Title: thiL Thiamine-monophosphate kinase, Mycobacterium tuberculosis [P9WG71]

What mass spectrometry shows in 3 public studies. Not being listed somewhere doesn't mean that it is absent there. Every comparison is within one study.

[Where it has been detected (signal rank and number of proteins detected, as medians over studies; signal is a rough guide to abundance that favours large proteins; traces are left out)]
- cultured cells; rank 1100 of 2600 (2 studies, 910 to 1200)

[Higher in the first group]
- zinc-limited vs zinc-replete medium — Mycobacterium tuberculosis H37Rv cultures in Sauton's medium — 3.7× (n=3)
- corramycin (0.125x MIC, 5 d) vs DMSO — Mycobacterium tuberculosis H37Ra cells grown in 7H9 medium with OADC — 3× (n=4)